== TGGT1_246930 – calmodulin CAM1 in Toxoplasma gondii ==

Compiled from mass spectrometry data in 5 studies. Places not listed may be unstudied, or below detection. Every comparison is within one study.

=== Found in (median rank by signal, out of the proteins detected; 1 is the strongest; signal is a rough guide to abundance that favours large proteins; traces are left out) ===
* cultured cells: rank 1800 of 2600 (1 study)
* tachyzoites: rank 2500 of 4800 (2 studies, 1900 to 3000)

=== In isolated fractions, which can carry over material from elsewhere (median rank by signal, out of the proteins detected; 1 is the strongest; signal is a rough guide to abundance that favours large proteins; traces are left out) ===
* tachyzoites, ectosomes: rank 37 of 230 (1 study)

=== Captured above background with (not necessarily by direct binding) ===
* MyoL-Ty pull-down vs control pull-down, in anti-Ty immunoprecipitations from soluble lysate of Toxoplasma gondii tachyzoites: 110x (n=3)